## ASH1L Histone-lysine N-methyltransferase ASH1L, Homo sapiens

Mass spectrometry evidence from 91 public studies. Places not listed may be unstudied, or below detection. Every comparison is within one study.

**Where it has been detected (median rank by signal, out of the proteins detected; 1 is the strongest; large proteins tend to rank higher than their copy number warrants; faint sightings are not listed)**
  hair shaft: no. 92 of 440 (1 study)
  D283 Med cells: no. 980 of 9600 (1 study)
  OVCAR-8 cells: no. 1100 of 6600 (1 study)
  KM12SM cells: no. 1100 of 6700 (1 study)
  prostate cancer cells: no. 1500 of 9600 (1 study)
  HBEC3-KT cells: no. 1100 of 4600 (1 study)
  cultured cancer cells: no. 1500 of 8300 (1 study)
  WM239A cells: no. 1400 of 7200 (1 study)
  iPSC-derived macrophages: no. 1600 of 9100 (1 study)
  KM12C cells: no. 1600 of 6800 (1 study)
  Caco-2 cells: no. 1600 of 4800 (2 studies, 1400 to 1900)
  OV231 cells: no. 2100 of 7200 (1 study)
  BT-549 cells: no. 1800 of 4800 (1 study)
  TT cells: no. 2400 of 8100 (1 study)
  HFFF-TERT fibroblasts (Homo sapiens with human cytomegalovirus): no. 2100 of 5800 (1 study)
  lung adenocarcinoma cells: no. 2300 of 7100 (2 studies, 1600 to 3100)
  OV81.2 cells: no. 2500 of 7200 (1 study)
  CD34+ hematopoietic stem/progenitor cells: no. 2500 of 7000 (1 study)
  SW480 cells: no. 2700 of 8000 (2 studies, 1100 to 4200)
  RPE1 cells: no. 1800 of 3000 (1 study)
  cancer cell lines: no. 2800 of 7300 (1 study)
  LS180 cells: no. 3600 of 11000 (1 study)
  22Rv1 cells: no. 3000 of 7300 (1 study)
  NCI-H929 cells: no. 3300 of 8500 (1 study)
  LNCaP AI cells: no. 3000 of 6700 (1 study)
  VCaP cells: no. 3100 of 7100 (1 study)
  PEO1 cells: no. 3100 of 6300 (1 study)
  T-ALL cells: no. 3400 of 7500 (1 study)
  SK-N-BE(2) cells: no. 3200 of 6000 (1 study)
  HepG2 cells: no. 3800 of 8100 (2 studies, 1900 to 5700)
  cerebral organoids: no. 3700 of 7800 (1 study)
  A375 cells: no. 3900 of 7900 (2 studies, 1600 to 6100)
  MD55A3 cells: no. 4000 of 7700 (1 study)
  OVCAR-3 cells: no. 4200 of 8700 (2 studies, 1900 to 6600)
  Huh7 cells: no. 4800 of 11000 (1 study)
  iPSC-derived cardiomyocytes: no. 4900 of 11000 (1 study)
  A549 cells: no. 4000 of 7400 (4 studies, 2400 to 6200)
  JJN-3 cells: no. 4300 of 8400 (1 study)
  BT-474 cells: no. 4100 of 7300 (2 studies, 1700 to 6400)
  HEK293 cells: no. 4500 of 9000 (3 studies, 1300 to 6500)
  1321N1 cells: no. 5000 of 11000 (1 study)
  A549 cells (Homo sapiens with Simian adenovirus Y25 with Severe acute respiratory syndrome coronavirus 2): no. 3900 of 6400 (1 study)
  MDA-MB-468 cells: no. 5400 of 11000 (1 study)
  SEM cells: no. 4700 of 8100 (1 study)
  HAP1 cells: no. 4400 of 7100 (1 study)
  MCF7 cells: no. 5000 of 8600 (3 studies, 4300 to 6100)
  HEK293T cells: no. 4500 of 6800 (6 studies, 850 to 6400)
  HPAC cells: no. 4200 of 6100 (1 study)
  IMR-90 cells: no. 4700 of 7500 (1 study)
  KYSE-270 cells: no. 5100 of 8300 (1 study)
  NB1 cells: no. 5200 of 8300 (2 studies, 4400 to 6000)
  SU.86.86 cells: no. 5100 of 7900 (1 study)
  HT-29 cells: no. 5600 of 9400 (2 studies, 4600 to 6700)
  SH-SY5Y cells: no. 5400 of 8700 (5 studies, 620 to 5600)
  HT-1080 cells: no. 5600 of 8900 (1 study)
  iPSC-derived astrocytes (Homo sapiens with JC polyomavirus): no. 5200 of 7600 (1 study)
  Flp-In T-REx 293 cells: no. 5500 of 8300 (1 study)
  LS1034 cells: no. 5300 of 7900 (1 study)
  KCNR cells: no. 5800 of 8700 (1 study)
  NCI-H660 cells: no. 6000 of 9500 (1 study)
  SK-MEL-28 cells: no. 6500 of 11000 (1 study)
  HaCaT cells: no. 5800 of 8400 (1 study)
  MAST109 cells: no. 6000 of 8700 (1 study)

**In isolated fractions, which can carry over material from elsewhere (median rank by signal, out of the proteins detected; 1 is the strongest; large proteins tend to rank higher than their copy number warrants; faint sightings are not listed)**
  MDA-MB-231 cells, mitochondria: no. 300 of 2100 (1 study)
  MRC-5 cells, membranes: no. 210 of 870 (1 study)
  MCF-12F cells, mitochondria: no. 330 of 2100 (1 study)
  HEK293T cells, REEP5-positive ER membrane vesicles: no. 550 of 3700 (1 study)
  LS1034 cells, culture medium: no. 1000 of 5700 (1 study)

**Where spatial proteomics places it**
  nucleus: NCI-H2009 cells, NCI-H727 cells, HEK293 cells
  nucleus, including nucleolus: MCF7 cells, NCI-H322 cells, U251 cells

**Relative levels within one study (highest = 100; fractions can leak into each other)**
  HCC1599 cells 100, HCC2157 cells 80, MDA-MB-453 cells 74, BT-549 cells 67, down to HCC1937 cells 49
  TT cells 100, KYSE-270 cells 17, SU.86.86 cells 14, COR-L24 cells 13
  fractions of HEK293T cells: REEP5-positive ER membrane vesicles 100, microsomes 7, whole 4

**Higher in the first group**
  Torin plus CK2 inhibitor vs Torin alone, in cultured human cells (FamC set): 1.4-fold (n=4)
  heat shock vs control, in crude chromatin fraction of human HEK293 cells: 1.7-fold (n=3)
  heat shock followed by recovery vs control, in crude chromatin fraction of human HEK293 cells: 1.6-fold (n=3)
  MG132 vs DMSO in complete medium, in human HEK293T cells: 2-fold (n=4)
  MLN4924 vs DMSO in complete medium, in human HEK293T cells: 2.5-fold (n=4)
  MLN4924 vs DMSO in cysteine-free medium, in human HEK293T cells: 1.9-fold (n=4)
  MG132 (from 2 h after infection) vs no MG132, in vaccinia virus infection at 12 h, in human HFFF-TERT fibroblasts: 1.5-fold (n=3)
  8 uM Bortezomib (4 h) vs untreated, proliferative cells, in human IMR90 lung fibroblasts: 1.6-fold (n=4)
  8 uM Bortezomib (4 h) vs untreated, senescent cells, in human IMR90 lung fibroblasts: 1.7-fold (n=4)
  co-culture with neural progenitor cells vs spheroids alone, in human MCF-7 breast cancer cells FACS-sorted from 3D spheroids: 1.5-fold (n=4)
  MVA infection (12 h) vs mock-infected (12 h), in PMA-differentiated human THP-1 macrophages: 1.3-fold (n=2)
  MVA infection with cytosine arabinoside (12 h) vs mock-infected (12 h), in PMA-differentiated human THP-1 macrophages: 1.4-fold (n=2)

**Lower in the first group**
  riboflavin-deficient vs 1 µM riboflavin medium, 144 h, in human A375 melanoma cells: 1.6-fold (n=5)
  CR-1-31-B (10 nM, 36 h) vs DMSO, in human A375 melanoma cells: quantified only in A375 DMSO (n=4)
  Torin vs DMSO, in cultured human cells (FamC set): 1.4-fold (n=4)
  COX6B1 knockout vs wild type, in human HEK293 cells: quantified only in Wild type (n=3)
  STARD7 shRNA knockdown vs control shRNA, in human MCF7 breast cancer cells: quantified only in control (n=3)
  long-term estrogen-deprived (LTED) vs parental, both serum-starved and unstimulated, in human MCF7 breast cancer cells: 2.8-fold (n=3)
  tamoxifen-resistant (TAMR) vs parental, both serum-starved and unstimulated, in human MCF7 breast cancer cells: 3-fold (n=3)
  long-term estrogen deprivation vs parental regular medium, in human MCF7 breast cancer cells: 1.6-fold (n=3)
  palbociclib (7 days) vs DMSO, in serum-containing medium, in human MDA-MB-231 breast cancer cells: 1.5-fold (n=2)
  palbociclib (7 days) vs DMSO, serum-free medium for the last 24 h, in human MDA-MB-231 breast cancer cells: 1.5-fold (n=3)
  RMC-7977 (168 h) vs DMSO, in human PANC-1 pancreatic cancer cells: 1.9-fold (n=3)
  5 uM brequinar (24 h) vs DMSO, in human PaTu-8902 pancreatic cancer cells: 1.5-fold (n=3)
  5 uM brequinar (7 days) vs DMSO, in human PaTu-8902 pancreatic cancer cells: 1.6-fold (n=3)
  compound T (48 h) vs DMSO, in human PC3 cells: 2.1-fold (n=3)
  hypoxia vs normoxia, both at pH 6.4, in human SW1222 colorectal cancer cells: 2.5-fold (n=3)
  acidic pH 6.4 vs pH 7.4, both in hypoxia, in human SW1222 colorectal cancer cells: 1.8-fold (n=3)

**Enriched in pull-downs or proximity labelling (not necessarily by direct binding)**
  BRD9-TurboID vs mCherry-TurboID control, in streptavidin pull-downs of biotinylated proteins from human A549 cells expressing BRD9-TurboID vs streptavidin pull-downs of biotinylated proteins from human A549 cells expressing mCherry-TurboID: 9.1-fold (n=3)
  EZH2 ProtA-TurboID vs IgG control, after DMSO, in human NCI-H69 small cell lung cancer cells: 4.2-fold (n=3)

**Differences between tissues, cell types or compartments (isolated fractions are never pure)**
  nuclear fraction vs cytoplasmic fraction, in Homo sapiens HEK293F cells: quantified only in nucleus input (n=4)
  microsomes vs cell lysate, in human HEK293T cells expressing cleavable epitope-tagged REEP5: 1.5-fold higher (n=3)

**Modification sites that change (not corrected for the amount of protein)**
  K94 acetylation (Q9NR48): KANSL2 knockout vs wild type, in human JJN3 multiple myeloma cells: 1.7-fold higher (n=4)
  S1226 phosphorylation (Q9NR48): 10% serum (10 min) vs untreated, in human BT-474 cells: 9.8-fold higher (n=4)
  S1226 phosphorylation (Q9NR48): 10% serum (10 min) vs untreated, in human cardiac myocytes (HCM) in culture: 3.7-fold higher (n=4)
  S1226 phosphorylation (Q9NR48): 10% serum (10 min) vs untreated, in human DLD-1 cells: 18-fold higher (n=4)
  S1226 phosphorylation (Q9NR48): 10% serum (10 min) vs untreated, in human HaCaT cells: 7.5-fold higher (n=4)
  S1226 phosphorylation (Q9NR48): 10% serum (10 min) vs untreated, in human MIA PaCa-2 cells: 3.8-fold higher (n=4)
  S1226 phosphorylation (Q9NR48): 10% serum (10 min) vs untreated, in human ML-1 cells: 2.6-fold higher (n=4)
  S1231 phosphorylation (Q9NR48): long-term estrogen-deprived (LTED) vs parental, both serum-starved and unstimulated, in human MCF7 breast cancer cells: 8.1-fold lower (n=3)
  S1649 phosphorylation (Q9NR48): 10% serum (10 min) vs untreated, in human HaCaT cells: 3.1-fold higher (n=4)
  S1681 phosphorylation (Q9NR48): 10% serum (10 min) vs untreated, in human DLD-1 cells: 7.3-fold lower (n=4)
  S1713 phosphorylation (Q9NR48): 10% serum (10 min) vs untreated, in human HaCaT cells: 1.7-fold higher (n=4)
  S1748 phosphorylation (Q9NR48): 10% serum (10 min) vs untreated, in human cardiac myocytes (HCM) in culture: 81-fold lower (n=4)
  S1748 phosphorylation (Q9NR48): 10% serum (10 min) vs untreated, in human HepG2 cells: 68-fold lower (n=4)
  S22 phosphorylation (Q9NR48): 10% serum (10 min) vs untreated, in human cardiac myocytes (HCM) in culture: 8.1-fold lower (n=4)
  S22 phosphorylation (Q9NR48): 10% serum (10 min) vs untreated, in human ML-1 cells: 3.9-fold lower (n=4)
  S529 phosphorylation (Q9NR48): 10% serum (10 min) vs untreated, in human cardiac myocytes (HCM) in culture: 2.4-fold higher (n=4)
  S557 phosphorylation (Q9NR48): 10% serum (10 min) vs untreated, in human cardiac myocytes (HCM) in culture: 2.1-fold higher (n=4)
  S557 phosphorylation (Q9NR48): 10% serum (10 min) vs untreated, in human DLD-1 cells: 1.8-fold higher (n=4)
  S557 phosphorylation (Q9NR48): FGF4 (1 h) vs untreated, in human MCF-7 breast cancer cells: 1.8-fold higher (n=3)
  S557 phosphorylation (Q9NR48): 10% serum (10 min) vs untreated, in human MIA PaCa-2 cells: 1.6-fold higher (n=4)
  S570 phosphorylation (Q9NR48): 10% serum (10 min) vs untreated, in human HaCaT cells: 3.8-fold lower (n=4)
  S570 phosphorylation (Q9NR48): cisplatin for 24 h vs untreated, V5-CT45 cells, in human OVCAR5 ovarian cancer cells: 2.7-fold lower (n=4)
  S884 phosphorylation (Q9NR48): 30 min anti-IgM stimulation vs unstimulated, both with DMSO solvent, in human BL-2 Burkitt lymphoma cells: 1.5-fold lower (n=2)
  S884 phosphorylation (Q9NR48): vvDD-IL2 vaccinia virus infection vs mock, in human PANC-1 pancreatic carcinoma cells: 1.6-fold lower (n=4)
  S884 phosphorylation (Q9NR48): DYRK1B-SFB overexpression (doxycycline, 36 h) vs DYRK1B control line, in human RPE1 epithelial cells: 1.4-fold higher (n=2)
  S918 phosphorylation (Q9NR48): Salmonella infection (30 min) vs uninfected, in human HCT116 cells: 2.2-fold lower (n=3)
  S918 phosphorylation (Q9NR48): vvDD-IL2 vaccinia virus infection vs mock, in human PANC-1 pancreatic carcinoma cells: 1.6-fold lower (n=4)
  T1628 phosphorylation (Q9NR48): 10% serum (10 min) vs untreated, in human ML-1 cells: 13-fold higher (n=4)
  T2339 phosphorylation (Q9NR48): 10% serum (10 min) vs untreated, in human cardiac myocytes (HCM) in culture: 7.4-fold higher (n=4)
  T2339 phosphorylation (Q9NR48): 10% serum (10 min) vs untreated, in human DLD-1 cells: 2.7-fold higher (n=4)
  Y1426 phosphorylation (Q9NR48): 10% serum (10 min) vs untreated, in human MIA PaCa-2 cells: 8.8-fold higher (n=4)
  Y188 phosphorylation (Q9NR48): 10% serum (10 min) vs untreated, in human cardiac myocytes (HCM) in culture: 21-fold higher (n=4)
  Y188 phosphorylation (Q9NR48): 10% serum (10 min) vs untreated, in human HaCaT cells: 2.8-fold lower (n=4)